Pld4 – 5'-3' exonuclease PLD4, Mus musculus

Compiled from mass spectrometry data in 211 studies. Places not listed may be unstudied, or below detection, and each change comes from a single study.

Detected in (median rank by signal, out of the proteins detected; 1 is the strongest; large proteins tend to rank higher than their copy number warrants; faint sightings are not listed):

  spinal cord macrophages | #220 of 8400 (1 study)
  Hoxb8-derived macrophages | #200 of 5100 (2 studies, 88 to 320)
  microglia | #280 of 5600 (10 studies, middle half 160 to 550)
  dorsal root ganglion macrophages | #180 of 1900 (1 study)
  splenic red pulp macrophages | #340 of 6400 (1 study)
  bone marrow monocytes | #330 of 4100 (1 study)
  AML cells | #390 of 5600 (1 study)
  macrophages | #400 of 5500 (2 studies, 160 to 630)
  bone marrow-derived macrophages | #340 of 3600 (13 studies, middle half 270 to 580)
  preosteoclasts | #420 of 5600 (1 study)
  bone marrow-derived dendritic cells (Mus musculus with Murine coronavirus) | #330 of 2600 (1 study)
  bone marrow-derived macrophages (Mus musculus with Mycobacterium avium) | #350 of 2100 (1 study)
  spleen | #640 of 6300 (12 studies, middle half 420 to 860)
  peritoneal exudate cells | #580 of 4700 (1 study)
  MutuDC cells | #690 of 6400 (1 study)
  J774A.1 cells | #680 of 5900 (1 study)
  bone marrow inflammatory monocytes | #730 of 6700 (1 study)
  blood myeloid cells | #700 of 6000 (1 study)
  N9 microglia | #730 of 6300 (1 study)
  peritoneal macrophages | #880 of 6800 (1 study)
  lineage-negative bone marrow cells | #700 of 4000 (1 study)
  RAW264.7 cells | #810 of 5100 (4 studies, 590 to 850)
  alveolar macrophages | #750 of 4000 (1 study)
  bone marrow-derived dendritic cells | #700 of 2900 (2 studies, 300 to 1100)
  forearm bone | #1100 of 6400 (1 study)
  liver-recruited macrophages | #900 of 4600 (1 study)
  IMG microglial cells | #1200 of 7700 (2 studies)
  immortalized macrophages | #860 of 3400 (2 studies, 440 to 1300)
  marginal zone B cells | #1000 of 4900 (1 study)
  splenic marginal zone B cells | #1000 of 4900 (1 study)
  pelvis | #1200 of 6100 (1 study)
  femur | #930 of 3700 (2 studies, 790 to 1100)
  calvaria | #1000 of 4600 (1 study)
  spleen B cells | #1200 of 5900 (2 studies, 1100 to 1300)
  intestinal dendritic cells | #400 of 580 (1 study)
  bone marrow | #860 of 2600 (5 studies, 530 to 1100)
  BMA3.1A7 cells | #1300 of 5500 (1 study)
  cultured microglia | #1500 of 7000 (1 study)
  hepatocellular carcinoma tumor | #610 of 1100 (1 study)
  subcutaneous white adipose tissue | #1500 of 6100 (3 studies, 1400 to 2000)
  immortalized bone marrow-derived macrophages | #1300 of 4400 (5 studies, 890 to 2300)
  cortical GFP-negative cells | #1200 of 3900 (2 studies, 1000 to 1500)
  peritoneal mast cells | #1400 of 4700 (1 study)
  B cells | #1600 of 6000 (3 studies, 820 to 2500)
  lung neutrophils | #1300 of 3800 (1 study)
  RAW264.7 cells (Mus musculus with Streptococcus suis) | #1100 of 2800 (1 study)
  neuroblastoma tumor | #2100 of 8200 (2 studies, 1600 to 2700)
  liver sinusoidal endothelial cells | #2000 of 6500 (1 study)
  subcutaneous adipose tissue | #2100 of 6200 (2 studies, 1100 to 3100)
  forebrain | #2300 of 7600 (1 study)
  cerebrospinal fluid | #1200 of 1900 (2 studies, 1100 to 1200)
  bone marrow neutrophils | #1300 of 2200 (2 studies, 270 to 2300)
  visceral adipose tissue | #2200 of 6300 (2 studies, 1500 to 2900)
  lung | #2300 of 6500 (12 studies, middle half 1600 to 2800)
  blood basophils | #1700 of 3700 (1 study)
  gonadal adipose tissue | #2300 of 6400 (1 study)
  adipose tissue | #2300 of 6500 (1 study)
  jejunum | #2600 of 7600 (2 studies, 1100 to 4100)
  colon | #2700 of 8200 (4 studies, 2300 to 4400)
  inhibitory forebrain neurons | #1900 of 3800 (1 study)
  sublingual gland | #2000 of 3900 (1 study)
  CD8 T cells | #2700 of 7000 (4 studies, 760 to 4300)
  striatum | #2900 of 7800 (1 study)
  ileum | #2500 of 6100 (1 study)
  thymus | #3000 of 7900 (2 studies, 2600 to 3400)
  brain endothelial cells | #2800 of 6400 (2 studies, 2800 to 2900)
  BV-2 cells | #2800 of 6200 (3 studies, 2200 to 4000)
  submandibular gland | #2200 of 3900 (1 study)
  lung tumor | #2500 of 5000 (2 studies, 2000 to 3100)
  synovial fluid cells | #2000 of 3100 (1 study)
  sciatic nerve | #2900 of 6400 (3 studies, 1800 to 3300)
  liver | #2700 of 5700 (51 studies, middle half 2300 to 3200)
  activated B cells | #3400 of 7800 (2 studies, 2900 to 3800)
  large intestine | #3300 of 7300 (1 study)
  small intestine | #3000 of 6000 (2 studies, 2200 to 3700)
  epididymal white adipose tissue | #3100 of 6200 (3 studies, 2800 to 3300)
  cortex | #3400 of 6700 (1 study)
  gonadal white adipocytes | #3700 of 7600 (1 study)
  T cells | #3400 of 6100 (1 study)
  CD4+ T cells | #3600 of 7100 (3 studies, 2200 to 3900)
  kidney | #3400 of 5900 (4 studies, 2600 to 6900)
  brown adipose tissue | #4000 of 7900 (1 study)
  mammary xenograft tumor (Homo sapiens with Mus musculus) | #4100 of 8100 (1 study)
  Ba/F3 cells | #3200 of 4900 (1 study)
  pancreas | #4000 of 7400 (2 studies, 3500 to 4500)
  intestine | #4100 of 7600 (3 studies, 1100 to 4700)
  blood progenitor cells | #4300 of 8300 (1 study)
  embryonic fibroblasts | #4000 of 6500 (2 studies, 3000 to 5000)
  hematopoietic progenitor cells | #4200 of 6600 (1 study)
  distal colon | #4000 of 6000 (1 study)
  stomach | #4700 of 7700 (3 studies, 3800 to 5000)
  cerebral cortex | #4700 of 6800 (1 study)
  thoracic aorta | #5100 of 7900 (1 study)
  glomeruli | #5800 of 9700 (1 study)
  brain | #7300 of 11000 (1 study)

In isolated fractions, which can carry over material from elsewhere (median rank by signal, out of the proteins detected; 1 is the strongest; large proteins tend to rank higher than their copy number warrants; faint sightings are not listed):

  splenic dendritic cells, intracellular compartment | #100 of 1500 (1 study)
  bone marrow, membranes | #300 of 8500 (1 study)
  bone marrow, cytoplasm | #400 of 7300 (1 study)
  bone marrow-derived macrophages, phagosomes | #350 of 2100 (1 study)
  splenic dendritic cells, plasma membrane | #390 of 1400 (1 study)
  RAW264.7 cells, phagosomes | #640 of 2800 (1 study)
  J774 macrophages, light membranes | #680 of 3100 (1 study)
  bone marrow neutrophils, neutrophil extracellular traps | #1100 of 4600 (1 study)
  gonadal white adipocytes, culture medium | #1600 of 6900 (1 study)

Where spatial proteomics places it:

  nucleus | liver

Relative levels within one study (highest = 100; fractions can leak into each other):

  spleen 100, lung 52, thymus 6
  microglia 100, cultured microglia 26, BV-2 cells 13
  spleen 100, bone marrow 17, subcutaneous white adipose tissue 15, small intestine 8, down to brain 2
  sciatic nerve 100, paw skin 37, dorsal root ganglion 16, dorsal spinal cord 12

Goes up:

  rapamycin vs no rapamycin, both with anti-IgM + anti-CD40 + IL-4 [primary B cells from mouse lymph nodes, activated in culture]: 2-fold (n=3)
  MYCi361 vs untreated, both activated [primary B cells from mouse lymph nodes]: 2-fold (n=3)
  Ybx1 shRNA knockdown vs non-targeting shRNA [mouse Ba/F3 pro-B cells expressing JAK2 V617F]: 1.5-fold (n=4)
  quizartinib (24 h) vs untreated [mouse Ba/F3 cells expressing FLT3-ITD with the insertion in the juxtamembrane domain]: 1.5-fold (n=4)
  GATA-2 -77 enhancer mutant vs wild type [FACS-sorted blood progenitor cells from mice]: 2.1-fold (n=3)
  Compound 27 Elovl1 inhibitor (5 days) vs vehicle [cytoplasmic fraction of bone marrow cells from INR leukemic mice co-cultured with bone marrow endothelial cells]: 1.9-fold (n=3)
  Compound 27 Elovl1 inhibitor (7 days) vs vehicle [membrane fraction of bone marrow cells from INR leukemic mice co-cultured with bone marrow endothelial cells]: 1.7-fold (n=3)
  leukemia with heterozygous mutant IL7R vs control pro/pre-B cells [sorted CD45-intermediate B220-intermediate IgM-negative pro- and pre-B cell precursors from bone marrow of mice]: quantified only in IL7R het leukemia (n=3)
  treated vs untreated [distal colon of mice]: 2.1-fold (n=8)
  8 weeks high-fat diet vs 8 weeks regular chow [epididymal visceral white adipose tissue of mice]: 5.3-fold (n=5)
  4 weeks high-fat diet then 4 weeks chow vs 8 weeks regular chow [epididymal visceral white adipose tissue of mice]: 7.6-fold (n=5)
  medium from Atg7 knockout adipocytes vs medium from wild type adipocytes, both on high-fat diet [medium conditioned for 24 h by gonadal white adipose tissue adipocytes from high-fat-diet-fed mice]: 1.8-fold (n=4)
  unilateral ureteral obstruction vs sham operation [kidney of adult mice]: quantified only in UUO (n=5)
  liver-specific Uox knockout vs control [kidney of mice with hepatocyte-specific Uox deletion and control mice]: 3.1-fold (n=6)
  AML1-ETO-driven vs MLL-AF9-driven leukemia [leukemia stem cell-enriched GFP+Kit+ bone marrow cells from mice transplanted with LSK cells transduced with an oncogene]: 11-fold (n=4)
  Slc6a6 (TauT) knockout vs wild type [Lin-negative leukemia stem cells sorted from spleens of leukemic mice]: 6.7-fold (n=5)
  CDAHFD vs regular chow [liver of mice]: 1.7-fold (n=6)
  NPLC0393 vs no NPLC0393, both with CCl4 [liver of male C57BL/6 mice]: 1.3-fold (n=3)
  bleomycin-induced fibrosis at day 28 vs healthy day 0 [lung tissue of mice]: 1.6-fold (n=4)
  bleomycin vs saline, in Vcan heterozygous mice [lung tissue of mice]: 3.6-fold (n=3)
  rd10 (vehicle-treated) vs normal C57BL/6J [neural retina of mice at postnatal day 18]: quantified only in rd10 vehicle (n=4)
  cerulein-induced acute pancreatitis vs sham [pancreas of mice]: 2.5-fold (n=6)
  treated vs untreated [proximal colon of mice]: 2.3-fold (n=8)
  Pkp2 conditional knockout vs control [right ventricle of mice]: 1.3-fold (n=5)
  imiquimod with vehicle gel vs vehicle gel only [back skin of adult mice]: 3.5-fold (n=6)
  4 weeks vs 1 week of age [spleen of C57BL/6J mice]: 3.5-fold (n=10)
  smooth muscle-specific LRP1 knockout vs wild type [superior mesenteric artery of 14-week-old mice]: quantified only in LRP1 knockout (n=4)

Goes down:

  LPS + IL-4 stimulation vs naive [primary B cells from mouse lymph nodes, activated in culture]: 3.2-fold (n=3)
  activated vs naive [primary B cells from mouse lymph nodes]: 5.4-fold (n=3)
  LPS and IL-4 (24 h) vs naive [CD19+ B cells sorted from lymph nodes of adult C57BL/6 mice]: 2.1-fold (n=3)
  TLR9 ligand added vs none, in wild-type B cells stimulated with anti-IgM and anti-CD40 [splenic CD23+ B cells from mice, purified and stimulated in vitro]: 2-fold (n=4)
  TLR9 ligand added vs none, in Rock1 knockout B cells stimulated with anti-IgM and anti-CD40 [splenic CD23+ B cells from mice, purified and stimulated in vitro]: 1.6-fold (n=4)
  anti-CD40 + IL-4 (40 h) vs naive [B cells purified from lymph nodes of adult C57BL/6 mice]: 2.2-fold (n=3)
  anti-IgM + anti-CD40 (40 h) vs naive [B cells purified from lymph nodes of adult C57BL/6 mice]: 2-fold (n=3)
  anti-IgM + anti-CD40 + IL-4 (40 h) vs naive [B cells purified from lymph nodes of adult C57BL/6 mice]: 10-fold (n=3)
  anti-IgM + IL-4 (40 h) vs naive [B cells purified from lymph nodes of adult C57BL/6 mice]: 5.5-fold (n=3)
  PGN4.9 nanoadjuvant vs no nanoadjuvant, in IL-4-polarised macrophages [bone marrow-derived macrophages from C57BL/6 mice differentiated in culture with M-CSF]: 2-fold (n=3)
  Dot1l knockout vs wild type [mouse CD8 T cells activated and expanded in culture for 8 days]: 2-fold (n=4)
  CD3/CD28 stimulation for 48 h vs not stimulated, Foxk1 knockout [CD8+ T cells from wild-type mice]: 7.4-fold (n=4)
  LPS (24 h) vs untreated, in Kdm5b knockout cells [immortalized adult-derived mouse microglial (IMG) cells]: 1.6-fold (n=3)
  LPS (6 h) vs untreated [immortalized mouse macrophages (wild type)]: 1.6-fold (n=3)
  LPS (24 h) vs untreated [immortalized mouse macrophages (wild type)]: 1.7-fold (n=3)
  LPS (6 h) vs untreated, in MARCKS knockout cells [immortalized mouse macrophages with CRISPR MARCKS knockout]: 1.6-fold (n=3)
  LPS (24 h) vs untreated, in MARCKS knockout cells [immortalized mouse macrophages with CRISPR MARCKS knockout]: 1.9-fold (n=3)
  high-fat diet-induced obesity vs chow-fed control [inguinal white adipose tissue of adult male C57BL/6J mice]: 1.5-fold (n=5)
  Mycobacterium tuberculosis infection (MOI 5, 24 h) vs uninfected [J774.2 mouse macrophage cells]: 1.8-fold (n=3)
  Coxiella burnetii infection vs uninfected [extracellular vesicles from J774 mouse macrophage cultures]: 1.5-fold
  DEN-induced tumor vs saline-treated liver [mitochondria isolated from liver of adult C3H/HeJ mice]: 3.5-fold (n=8)
  4 weeks vs 1 week of age [liver of C57BL/6J mice]: 1.5-fold (n=10)
  MARCH1 overexpression vs control vector [cell-surface proteins captured from mouse M1 myeloid leukemia cells]: 1.7-fold (n=5)
  APP NL-G-F knock-in vs wild type, 12 months old [CD11b-positive microglia isolated from cerebrum of mice]: 1.5-fold (n=3)
  CpG vs mock [MutuDC dendritic cell line from mouse]: 1.9-fold (n=3)
  cold (5 °C) vs thermoneutral (30 °C), 3 weeks [subcutaneous white adipose tissue of male C57BL/6J mice]: 1.9-fold (n=5)

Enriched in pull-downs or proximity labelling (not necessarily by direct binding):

  HRP-coated E. coli phagosome labeling vs unlabeled E. coli control [phagosome lumen proximity-labeling pull-downs from immortalized mouse bone marrow-derived macrophages]: 4.3-fold (n=3)
  LysoTag (L+) lysosome IP vs control (L-) IP [lysosome immunoprecipitates from liver of adult mice]: 77-fold (n=3)
  B2 SINE 5' fragment RNA pull-down vs biotin-only pull-down [sciatic nerve axoplasm of mice, pulled down with biotinylated RNA]: 3.3-fold (n=3)

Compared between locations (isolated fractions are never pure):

  CD11b-high vs CD11b-low precursors, both from control mice [Mus musculus bone marrow monocytes]: 1.6-fold higher (n=4)
  isolated brain endothelial cells vs full brain tissue [Mus musculus]: 46-fold higher (n=4)
  GFP-positive interneurons vs GFP-negative cells, both sham [Mus musculus]: quantified only in GFP- sham (n=6)
  lung vs kidney [Mus musculus]: quantified only in lung (n=3)
  sorted mast cells vs total peritoneal exudate cells [Mus musculus]: 3.4-fold lower (n=6)
  thymus vs spleen [Mus musculus]: 17-fold lower (n=3)